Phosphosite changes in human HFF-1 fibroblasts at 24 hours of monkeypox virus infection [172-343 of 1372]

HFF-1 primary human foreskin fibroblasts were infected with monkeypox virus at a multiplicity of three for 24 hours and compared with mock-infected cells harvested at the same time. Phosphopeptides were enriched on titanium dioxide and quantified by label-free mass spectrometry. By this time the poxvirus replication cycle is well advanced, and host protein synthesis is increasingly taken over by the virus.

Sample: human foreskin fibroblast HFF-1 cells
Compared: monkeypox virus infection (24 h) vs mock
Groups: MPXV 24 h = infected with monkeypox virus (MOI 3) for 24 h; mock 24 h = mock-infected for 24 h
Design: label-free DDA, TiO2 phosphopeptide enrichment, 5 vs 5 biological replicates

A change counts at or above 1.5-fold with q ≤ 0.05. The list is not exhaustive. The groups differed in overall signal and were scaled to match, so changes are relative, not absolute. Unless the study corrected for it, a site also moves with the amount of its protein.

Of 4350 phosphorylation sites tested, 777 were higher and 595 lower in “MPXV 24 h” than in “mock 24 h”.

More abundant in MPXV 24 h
gene_name	residue	protein_id	name	fold	consistent_replicates
PPP1R18	S368	Q6NYC8	Phostensin	5.1x	5/5
MSN	S576	P26038	Moesin	5x	2/2
MAP3K3	S337	Q99759	Mitogen-activated protein kinase kinase kinase 3	5x	4/4
TAGLN2	S163	P37802	Transgelin-2	4.9x	5/5
MARCKS	S101	P29966	Myristoylated alanine-rich C-kinase substrate	4.9x	5/5
NES	S352	P48681	Nestin	4.9x	5/5
PDAP1	S176	Q13442	28 kDa heat- and acid-stable phosphoprotein	4.8x	3/3
NES	S578	P48681	Nestin	4.7x	4/4
CAST	S577	P20810	Calpastatin	4.7x	5/5
PFKFB3	S461	Q16875	6-phosphofructo-2-kinase/fructose-2,6-bisphosphatase 3	4.7x	5/5
PFKFB3	S467	Q16875	6-phosphofructo-2-kinase/fructose-2,6-bisphosphatase 3	4.7x	5/5
ARFGEF2	S218	Q9Y6D5	Brefeldin A-inhibited guanine nucleotide-exchange protein 2	4.7x	5/5
EPN1	S435	Q9Y6I3	Epsin-1	4.6x	5/5
MTMR6	S589	Q9Y217	Phosphatidylinositol-3,5-bisphosphate 3-phosphatase MTMR6	4.6x	5/5
WASHC2A/WASHC2C	S498	Q641Q2	WASH complex subunit 2A	4.5x	5/5
COPA	S173	P53621	Coatomer subunit alpha	4.5x	5/5
TAOK3	S324	Q9H2K8	Serine/threonine-protein kinase TAO3	4.4x	5/5
PSMD3	S47	O43242	26S proteasome non-ATPase regulatory subunit 3	4.4x	5/5
ARHGAP1	S50	Q07960	Rho GTPase-activating protein 1	4.3x	5/5
PNKP	S114	Q96T60	Bifunctional polynucleotide phosphatase/kinase	4.3x	5/5
VPS35	S7	Q96QK1	Vacuolar protein sorting-associated protein 35	4.1x	5/5
SRRM1	S290 and/or S292	Q8IYB3	Serine/arginine repetitive matrix protein 1	4.1x	4/4
NCK1	S85	P16333	SH2/SH3 adapter protein NCK1	4.1x	5/5
ARHGAP1	S51	Q07960	Rho GTPase-activating protein 1	4.1x	5/5
TAB2	S450	Q9NYJ8	TGF-beta-activated kinase 1 and MAP3K7-binding protein 2	4.1x	5/5
ZMYND8	S425	Q9ULU4	MYND-type zinc finger-containing chromatin reader ZMYND8	4x	5/5
PDAP1	S178	Q13442	28 kDa heat- and acid-stable phosphoprotein	4x	5/5
AHNAK	S5552	Q09666	Neuroblast differentiation-associated protein AHNAK	4x	5/5
AKAP12	S283	Q02952	A-kinase anchor protein 12	4x	5/5
JUNB	T255	P17275	Transcription factor JunB	4x	5/5
ARHGEF40	S419	Q8TER5	Rho guanine nucleotide exchange factor 40	4x	5/5
CWC22	S829	Q9HCG8	Pre-mRNA-splicing factor CWC22 homolog	4x	5/5
SHROOM3	S816	Q8TF72	Protein Shroom3	4x	5/5
SMC1A	S957	Q14683	Structural maintenance of chromosomes protein 1A	4x	5/5
SGTB	S297	Q96EQ0	Small glutamine-rich tetratricopeptide repeat-containing protein beta	3.9x	5/5
CKAP4	S26	Q07065	Cytoskeleton-associated protein 4	3.9x	5/5
JUNB	S259	P17275	Transcription factor JunB	3.8x	5/5
MYLK	S1779	Q15746	Myosin light chain kinase, smooth muscle	3.8x	5/5
ARHGEF12	S337	Q9NZN5	Rho guanine nucleotide exchange factor 12	3.7x	4/4
TGOLN2	S224	O43493	Trans-Golgi network integral membrane protein 2	3.7x	5/5
AFDN	S1799	P55196	Afadin	3.7x	5/5
HMGA1	S9	P17096	High mobility group protein HMG-I/HMG-Y	3.7x	5/5
ARFGEF2	S227	Q9Y6D5	Brefeldin A-inhibited guanine nucleotide-exchange protein 2	3.6x	5/5
GPS1	S474	Q13098	COP9 signalosome complex subunit 1	3.6x	5/5
RAD23B	S160	P54727	UV excision repair protein RAD23 homolog B	3.6x	5/5
EML3	S198	Q32P44	Echinoderm microtubule-associated protein-like 3	3.6x	5/5
TRIM28	S473	Q13263	Transcription intermediary factor 1-beta	3.6x	5/5
SPECC1L	S887	Q69YQ0	Cytospin-A	3.6x	5/5
CCDC9	S390	Q9Y3X0	Coiled-coil domain-containing protein 9	3.6x	5/5
LMO7	S751	Q8WWI1	LIM domain only protein 7	3.6x	5/5
PCM1	S380 and/or S384	Q15154	Pericentriolar material 1 protein	3.5x	4/4
ANLN	S792	Q9NQW6	Anillin	3.5x	4/4
MRC2	S1453	Q9UBG0	C-type mannose receptor 2	3.4x	5/5
ARHGEF12	S341	Q9NZN5	Rho guanine nucleotide exchange factor 12	3.4x	5/5
TBC1D9B	S411	Q66K14	TBC1 domain family member 9B	3.4x	5/5
TBC1D9B	S435	Q66K14	TBC1 domain family member 9B	3.4x	5/5

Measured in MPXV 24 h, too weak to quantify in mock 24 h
gene_name	site	protein_id	name	replicates_detected
RILPL1	S259	Q5EBL4	RILP-like protein 1	5/5
AKAP12	S286	Q02952	A-kinase anchor protein 12	5/5
IGF2BP2	S187	Q9Y6M1	Insulin-like growth factor 2 mRNA-binding protein 2	4/5
NIBAN2	S641 and/or S646	Q96TA1	Protein Niban 2	4/5
SND1	S7	Q7KZF4	Staphylococcal nuclease domain-containing protein 1	4/5
UGP2	S13	Q16851	UTP--glucose-1-phosphate uridylyltransferase	5/5
ABCC1	S930	P33527	Multidrug resistance-associated protein 1	4/5
NES	S790	P48681	Nestin	4/5
PPP1R18	S308	Q6NYC8	Phostensin	4/5
TNKS1BP1	S1073	Q9C0C2	182 kDa tankyrase-1-binding protein	4/5
UBA1	S816 and/or S820	P22314	Ubiquitin-like modifier-activating enzyme 1	4/5
PLEKHA5	S937	Q9HAU0	Pleckstrin homology domain-containing family A member 5	5/5
RPS6KA4	S682 and/or T687	O75676	Ribosomal protein S6 kinase alpha-4	5/5
GOLPH3	S35	Q9H4A6	Golgi phosphoprotein 3	5/5
TBC1D10B	S132	Q4KMP7	TBC1 domain family member 10B	4/5
SQSTM1	S284	Q13501	Sequestosome-1	4/5
BAIAP2L1	S354	Q9UHR4	BAR/IMD domain-containing adapter protein 2-like 1	4/5
KLC2	S611	Q9H0B6	Kinesin light chain 2	5/5
RPS3	T242	P23396	Small ribosomal subunit protein uS3	5/5
CAST	S655	P20810	Calpastatin	4/5
USP15	S242	Q9Y4E8	Ubiquitin carboxyl-terminal hydrolase 15	5/5
GPS1	S483	Q13098	COP9 signalosome complex subunit 1	5/5
MAGED2	S162	Q9UNF1	Melanoma-associated antigen D2	4/5
SRRM1	S653	Q8IYB3	Serine/arginine repetitive matrix protein 1	5/5
GORASP2	T433	Q9H8Y8	Golgi reassembly-stacking protein 2	5/5
SND1	S909	Q7KZF4	Staphylococcal nuclease domain-containing protein 1	5/5
TOMM22	S15	Q9NS69	Mitochondrial import receptor subunit TOM22 homolog	4/5
UBE3A	S218	Q05086	Ubiquitin-protein ligase E3A	5/5
KLC2	S608	Q9H0B6	Kinesin light chain 2	5/5
NCK1	S91	P16333	SH2/SH3 adapter protein NCK1	5/5
MARCKSL1	T148	P49006	MARCKS-related protein	4/5
USP9X	S2547	Q93008	Ubiquitin carboxyl-terminal hydrolase 9X	4/5
FCHSD1	S425 and/or S430	Q86WN1	F-BAR and double SH3 domains protein 1	4/5
ARAF	T181	P10398	Serine/threonine-protein kinase A-Raf	5/5
MADD	S689 and/or S692	Q8WXG6	MAP kinase-activating death domain protein	4/5
ARHGAP1	S47	Q07960	Rho GTPase-activating protein 1	5/5
MYO9B	T1346 and/or T1348	Q13459	Unconventional myosin-IXb	5/5
BUD13	S172	Q9BRD0	BUD13 homolog	4/5
FGF2	S242	P09038	Fibroblast growth factor 2	5/5
DNAJC6	S566 and/or S570	O75061	Auxilin	5/5
RBM26	S616	Q5T8P6	RNA-binding protein 26	5/5
APBA1	T370	Q02410	Amyloid-beta A4 precursor protein-binding family A member 1	4/5
POLR2M	S179	P0CAP2-3	DNA-directed RNA polymerase II subunit GRINL1A	4/5
CDK14	S119	O94921	Cyclin-dependent kinase 14	4/5
VCP	S7	P55072	Transitional endoplasmic reticulum ATPase	5/5
NUP153	S516	P49790	Nuclear pore complex protein Nup153	5/5
CASP2	S340	P42575	Caspase-2	5/5
RBMX/RBMXL1	S326	P38159	RNA-binding motif protein, X chromosome	5/5
PDZD8	S521	Q8NEN9	PDZ domain-containing protein 8	4/5
GORASP2	S451	Q9H8Y8	Golgi reassembly-stacking protein 2	4/5
FOS	S374	P01100	Protein c-Fos	4/5
SZRD1	S107	Q7Z422	SUZ RNA-binding domain-containing	5/5
MAP1B	S1486	P46821	Microtubule-associated protein 1B	5/5
SCAMP2	S319	O15127	Secretory carrier-associated membrane protein 2	5/5
EIF5B	S575 and/or T578	O60841	Eukaryotic translation initiation factor 5B	4/5
MDN1	S4538	Q9NU22	Midasin	5/5

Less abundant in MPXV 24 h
gene	residue	accession	description	fold	consistent_replicates
TNS1	S1525	Q9HBL0	Tensin-1	3.9x	2/2
AKAP12	S598	Q02952	A-kinase anchor protein 12	3.9x	5/5
FIP1L1	S500	Q6UN15	Pre-mRNA 3'-end-processing factor FIP1	3.9x	3/3
MDFIC	S146	Q9P1T7	MyoD family inhibitor domain-containing protein	3.9x	2/2
CRTC3	S329	Q6UUV7	CREB-regulated transcription coactivator 3	3.9x	5/5
RAI14	S318	Q9P0K7	Ankycorbin	3.9x	5/5
SASH1	S510	O94885	SAM and SH3 domain-containing protein 1	3.8x	4/4
DNM1	S774	Q05193	Dynamin-1	3.8x	5/5
CALD1	S724	Q05682	Caldesmon	3.8x	5/5
CDC20	S51	Q12834	Cell division cycle protein 20 homolog	3.7x	2/2
GIT2	S510	Q14161	ARF GTPase-activating protein GIT2	3.7x	5/5
GIT2	S514	Q14161	ARF GTPase-activating protein GIT2	3.7x	5/5
TPX2	S121 and/or S125	Q9ULW0	Targeting protein for Xklp2	3.7x	5/5
ZC3H13	S1017	Q5T200	Zinc finger CCCH domain-containing protein 13	3.7x	3/3
ZC3H13	S1014	Q5T200	Zinc finger CCCH domain-containing protein 13	3.7x	3/3
MATR3	S598	P43243	Matrin-3	3.6x	5/5
LRRFIP1	S565	Q32MZ4	Leucine-rich repeat flightless-interacting protein 1	3.6x	2/2
SRRM1	S791 and/or T793	Q8IYB3	Serine/arginine repetitive matrix protein 1	3.6x	2/2
ZKSCAN1	S13	P17029	Zinc finger protein with KRAB and SCAN domains 1	3.5x	3/3
LMOD1	S135	P29536	Leiomodin-1	3.5x	5/5
SUDS3	S45 and/or S53	Q9H7L9	Sin3 histone deacetylase corepressor complex component SDS3	3.5x	4/4
CHD2	S1795 and/or S1801	O14647	Chromodomain-helicase-DNA-binding protein 2	3.5x	4/4
GJA1	S368	P17302	Gap junction alpha-1 protein	3.4x	4/4
EIF4G1	S1209	Q04637	Eukaryotic translation initiation factor 4 gamma 1	3.4x	5/5
STK11IP	S392	Q8N1F8	Serine/threonine-protein kinase 11-interacting protein	3.4x	2/2
LIMA1	S686	Q9UHB6	LIM domain and actin-binding protein 1	3.4x	4/4
CALD1	T730	Q05682	Caldesmon	3.4x	5/5
NFIC	S333	P08651	Nuclear factor 1 C-type	3.3x	5/5
PXN	S340	P49023	Paxillin	3.3x	5/5
SRRM2	S1329	Q9UQ35	Serine/arginine repetitive matrix protein 2	3.3x	5/5
EEPD1	S110	Q7L9B9	Endonuclease/exonuclease/phosphatase family domain-containing protein 1	3.3x	4/4
AHNAK	S570	Q09666	Neuroblast differentiation-associated protein AHNAK	3.3x	5/5
AHNAK	S5735	Q09666	Neuroblast differentiation-associated protein AHNAK	3.2x	5/5
OXTR	S363	P30559	Oxytocin receptor	3.2x	3/3
FOXK1	S445	P85037	Forkhead box protein K1	3.2x	5/5
PTPN13	S908	Q12923	Tyrosine-protein phosphatase non-receptor type 13	3.2x	5/5
RNASEH1	S76	O60930	Ribonuclease H1	3.2x	3/3
IGFBP5	S125	P24593	Insulin-like growth factor-binding protein 5	3.2x	4/4
FOXK1	S441	P85037	Forkhead box protein K1	3.2x	5/5
INCENP	S312	Q9NQS7	Inner centromere protein	3.2x	2/2
MYCBP2	S2789	O75592	E3 ubiquitin-protein ligase MYCBP2	3.2x	3/3
TTYH3	S519	Q9C0H2	Protein tweety homolog 3	3.2x	3/3
TNS1	S1223	Q9HBL0	Tensin-1	3.2x	4/4
FOXK1	T436	P85037	Forkhead box protein K1	3.1x	5/5
AKAP13	S2563	Q12802	A-kinase anchor protein 13	3.1x	2/2
VPS4A	S95	Q9UN37	Vacuolar protein sorting-associated protein 4A	3.1x	5/5
MAP4	S1073	P27816	Microtubule-associated protein 4	3.1x	5/5
TP53BP1	T1214	Q12888	TP53-binding protein 1	3.1x	5/5
MAP4	S941	P27816	Microtubule-associated protein 4	3.1x	5/5
ANLN	S72	Q9NQW6	Anillin	3.1x	2/2
HSF1	S363	Q00613	Heat shock factor protein 1	3.1x	5/5
GYS1	S645	P13807	Glycogen [starch] synthase, muscle	3.1x	3/3
EEPD1	S106	Q7L9B9	Endonuclease/exonuclease/phosphatase family domain-containing protein 1	3.1x	4/4
DHX57	S127	Q6P158	Putative ATP-dependent RNA helicase DHX57	3.1x	5/5
NDRG1	S362	Q92597	Protein NDRG1	3.1x	4/4
SPEG	S513	Q15772	Striated muscle preferentially expressed protein kinase	3.1x	4/4

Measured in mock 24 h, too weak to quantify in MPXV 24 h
gene_name	residue	protein_id	name	replicates_detected
SIPA1L1	S1393	O43166	Signal-induced proliferation-associated 1-like protein 1	5/5
SMARCC2	S399	Q8TAQ2	SWI/SNF complex subunit SMARCC2	5/5
TNKS1BP1	T875	Q9C0C2	182 kDa tankyrase-1-binding protein	4/5
PYGO2	T302	Q9BRQ0	Pygopus homolog 2	4/5